**Membrane-associated progesterone receptor component 1 (PGRMC1), Equus caballus**

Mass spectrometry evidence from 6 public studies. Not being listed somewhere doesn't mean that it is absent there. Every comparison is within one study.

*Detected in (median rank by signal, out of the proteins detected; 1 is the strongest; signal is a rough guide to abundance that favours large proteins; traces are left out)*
- endometrium [no. 170 of 2000 (1 study)]
- superficial digital flexor tendon [no. 420 of 4600 (1 study)]
- deep digital flexor tendon [no. 450 of 3900 (1 study)]
- common digital extensor tendon [no. 460 of 3800 (1 study)]
- myofibroblasts [no. 810 of 3200 (1 study)]
- left ventricle [no. 1100 of 4500 (1 study)]
- left atrium [no. 1100 of 4500 (1 study)]
- right atrium [no. 1200 of 4800 (1 study)]
- right ventricle [no. 1200 of 4600 (1 study)]
- dental pulp [no. 530 of 880 (1 study)]
- articular cartilage [no. 1300 of 3000 (1 study)]